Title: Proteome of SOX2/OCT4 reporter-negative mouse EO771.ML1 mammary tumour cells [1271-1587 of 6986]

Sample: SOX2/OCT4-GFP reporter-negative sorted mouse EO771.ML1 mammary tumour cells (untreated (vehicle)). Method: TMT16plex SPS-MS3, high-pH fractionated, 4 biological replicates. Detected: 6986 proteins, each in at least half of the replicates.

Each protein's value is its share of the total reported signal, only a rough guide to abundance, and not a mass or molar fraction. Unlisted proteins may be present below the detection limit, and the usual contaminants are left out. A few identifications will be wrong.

• Ftsj3: 0.021%
• Ywhaq: 0.021%
• Sntb2: 0.021%
• Urb2: 0.021%
• Tsnax: 0.021%
• Tgoln1: 0.021%
• Naa50: 0.021%
• Rpl27a: 0.021%
• Klhdc4: 0.021%
• Metap2: 0.021%
• Zc3h15: 0.021%
• Prpf19: 0.021%
• Gdi1: 0.021%
• Txndc5: 0.021%
• Mat2a: 0.021%
• Prpsap1: 0.021%
• Anp32e: 0.021%
• Ctr9: 0.021%
• Rragc: 0.021%
• Ppp4r2: 0.021%
• Clic4: 0.021%
• Raly: 0.021%
• Srpk2: 0.021%
• Ppp2ca: 0.021%
• Cdkn2aip: 0.021%
• Kidins220: 0.021%
• Pold1: 0.021%
• Pcca: 0.021%
• Fanci: 0.021%
• Pdha1: 0.021%
• Ranbp1: 0.021%
• Itga5: 0.021%
• Racgap1: 0.021%
• Capza1: 0.021%
• Rrp1b: 0.021%
• Tnpo1: 0.021%
• Agl: 0.021%
• Impdh1: 0.021%
• Pnp: 0.021%
• Mtap: 0.021%
• Ptpa: 0.021%
• Hars1: 0.021%
• Mrps31: 0.021%
• Sec13: 0.021%
• Parp3: 0.021%
• Pum1: 0.021%
• Oga: 0.021%
• Itpa: 0.021%
• Tacc3: 0.021%
• Arhgef40: 0.021%
• Dhrs7: 0.021%
• Exoc7: 0.021%
• Rps15: 0.021%
• Kif2c: 0.021%
• Nisch: 0.021%
• Samm50: 0.021%
• Psme3: 0.021%
• Tfip11: 0.021%
• Syne1: 0.021%
• Slc25a12: 0.021%
• Pwp2: 0.021%
• Rac1: 0.021%
• Nsfl1c: 0.021%
• Unc45a: 0.021%
• Arfgap1: 0.021%
• Mrps9: 0.021%
• Thoc5: 0.021%
• Pip4k2b: 0.021%
• Fam98b: 0.021%
• Actl6a: 0.021%
• Mrps27: 0.021%
• Ythdf3: 0.021%
• Sdhb: 0.021%
• Slc4a1ap: 0.021%
• Atp5f1: 0.021%
• Map4k4: 0.021%
• Hsd17b4: 0.021%
• Nub1: 0.021%
• Rab6a: 0.021%
• Pus7: 0.021%
• Psma2: 0.021%
• Rplp2: 0.02%
• Nedd4l: 0.02%
• Rhog: 0.02%
• Rhox2e: 0.02%
• Dennd4c: 0.02%
• Tomm34: 0.02%
• Clpx: 0.02%
• Stam2: 0.02%
• Myo18a: 0.02%
• Gigyf2: 0.02%
• Cdc23: 0.02%
• Herc4: 0.02%
• Rpl11: 0.02%
• Hsd17b10: 0.02%
• Rnf40: 0.02%
• Ermp1: 0.02%
• Hook3: 0.02%
• Anxa7: 0.02%
• Fen1: 0.02%
• Hpf1: 0.02%
• Erbb2ip: 0.02%
• Rpl22: 0.02%
• Fndc3a: 0.02%
• Csnk2b: 0.02%
• Otud4: 0.02%
• Tcerg1: 0.02%
• Ptpn6: 0.02%
• Crebbp: 0.02%
• Met: 0.02%
• Trmt2a: 0.02%
• Lmnb2: 0.02%
• Cttnbp2nl: 0.02%
• Metap1: 0.02%
• Hmox2: 0.02%
• Rps14: 0.02%
• Ercc6l: 0.02%
• Ap3m1: 0.02%
• Armt1: 0.02%
• Shmt1: 0.02%
• Gemin4: 0.02%
• Arfip1: 0.02%
• Gba1: 0.02%
• Trmt6: 0.02%
• Setd3: 0.02%
• Pus10: 0.02%
• Btaf1: 0.02%
• Spg20: 0.02%
• Eci1: 0.02%
• Plod3: 0.02%
• Pml: 0.02%
• Bop1: 0.02%
• Napa: 0.02%
• Clpb: 0.02%
• Utp18: 0.02%
• Snap23: 0.02%
• Kirrel1: 0.02%
• Ero1a: 0.02%
• Gpatch4: 0.02%
• Lrba: 0.02%
• Cog3: 0.02%
• Tmpo: 0.02%
• Drg2: 0.02%
• Dnajc3: 0.02%
• Larp7: 0.02%
• Sbds: 0.02%
• Gnpda1: 0.02%
• Arhgef7: 0.02%
• IntS13: 0.02%
• Rbm26: 0.02%
• Erlin2: 0.02%
• Gtf3c4: 0.02%
• Eif6: 0.02%
• Dcp1a: 0.02%
• Tbcd: 0.02%
• Eed: 0.02%
• Tyms: 0.02%
• Psmd7: 0.02%
• Serinc1: 0.02%
• Tbc1d1: 0.02%
• Pitpna: 0.02%
• Cdc40: 0.02%
• Bub1b: 0.02%
• Exoc8: 0.02%
• Drg1: 0.02%
• Trio: 0.02%
• Trmt10c: 0.02%
• Exosc9: 0.019%
• Cycs: 0.019%
• Inf2: 0.019%
• Noa1: 0.019%
• Slu7: 0.019%
• OTTMUSWSBG00059279: 0.019%
• Rhoa: 0.019%
• Las1l: 0.019%
• Tfg: 0.019%
• Kpna1: 0.019%
• Gle1: 0.019%
• Mad1l1: 0.019%
• Ampd3: 0.019%
• Rictor: 0.019%
• Tanc1: 0.019%
• Wdr62: 0.019%
• Septin2: 0.019%
• Cav1: 0.019%
• Pfdn1: 0.019%
• Slmap: 0.019%
• Ppp2r1b: 0.019%
• Trim33: 0.019%
• Nae1: 0.019%
• Virma: 0.019%
• Lig3: 0.019%
• Anxa11: 0.019%
• Trim25: 0.019%
• Tap1: 0.019%
• Prkar2a: 0.019%
• Gpd1l: 0.019%
• Mri1: 0.019%
• Mccc2: 0.019%
• Rab2a: 0.019%
• Dnajc8: 0.019%
• Tor1aip1: 0.019%
• Ptma: 0.019%
• Supv3l1: 0.019%
• Rbm39: 0.019%
• Dlg1: 0.019%
• Gnas: 0.019%
• Pmm2: 0.019%
• Rps16-ps2: 0.019%
• Itch: 0.019%
• Morc3: 0.019%
• Dlst: 0.019%
• Usp36: 0.019%
• Akap1: 0.019%
• Usp39: 0.019%
• Ebna1bp2: 0.019%
• Dnajc9: 0.019%
• Ahcyl1: 0.019%
• Uqcrc2: 0.019%
• Srek1: 0.019%
• Ddx51: 0.019%
• Actr1a: 0.019%
• Ap1b1: 0.019%
• L1cam: 0.019%
• Rbm27: 0.019%
• Ppie: 0.019%
• Pex14: 0.019%
• Tmx3: 0.019%
• Eppk1: 0.019%
• Pfkm: 0.019%
• Akap11: 0.019%
• Dek: 0.019%
• Mapk14: 0.019%
• Stag1: 0.019%
• Dkc1: 0.019%
• Uqcrc1: 0.019%
• Nol11: 0.019%
• Heatr5b: 0.019%
• Gnpat: 0.019%
• Rps11: 0.019%
• Mepce: 0.019%
• Psmb4: 0.019%
• Dbt: 0.019%
• Smarce1: 0.019%
• Fam114a2: 0.019%
• Apbb1ip: 0.019%
• Apeh: 0.019%
• Otud7b: 0.019%
• Smc5: 0.019%
• ARHGAP18: 0.019%
• Eng: 0.019%
• Gna13: 0.019%
• Gtf2e1: 0.019%
• Fkbp3: 0.019%
• Arfgap3: 0.019%
• Abi1: 0.019%
• Irgd: 0.019%
• Upf2: 0.019%
• Mrpl12: 0.019%
• Wdr26: 0.019%
• Yme1l1: 0.019%
• Pex5: 0.019%
• Eif2ak2: 0.019%
• Arid2: 0.019%
• Tsc1: 0.019%
• Shcbp1: 0.019%
• Hltf: 0.019%
• Nle1: 0.018%
• Ttll12: 0.018%
• Arfgap2: 0.018%
• Mlec: 0.018%
• Impa1: 0.018%
• G3bp2: 0.018%
• Med14: 0.018%
• Aamp: 0.018%
• Ddx31: 0.018%
• Rbm10: 0.018%
• Nhlrc2: 0.018%
• Eif4g3: 0.018%
• Nutf2: 0.018%
• Mad2l1: 0.018%
• Med23: 0.018%
• Dhx8: 0.018%
• Pola2: 0.018%
• Psmd6: 0.018%
• Jak1: 0.018%
• Psmd14: 0.018%
• Larp4: 0.018%
• Ugp2: 0.018%
• Wdr82: 0.018%
• Lnpep: 0.018%
• Vapa: 0.018%
• Zc3h14: 0.018%
• Srprb: 0.018%
• Alyref: 0.018%
• Paf1: 0.018%
• Znrd2: 0.018%
• Mpdz: 0.018%
• Cyrib: 0.018%
• Dynll2: 0.018%
• Akap8: 0.018%
• Trim16: 0.018%
• Med24: 0.018%
• Ccdc51: 0.018%
• Rala: 0.018%
• Mta2: 0.018%
• Krr1: 0.018%
• Ly75: 0.018%
• Ppp1r21: 0.018%
• Ugdh: 0.018%
• Herc2: 0.018%
• Rpl35a: 0.018%
• Rnf20: 0.018%
• Sparc: 0.018%
• Ep400: 0.018%
• Ostf1: 0.018%
• Znf622: 0.018%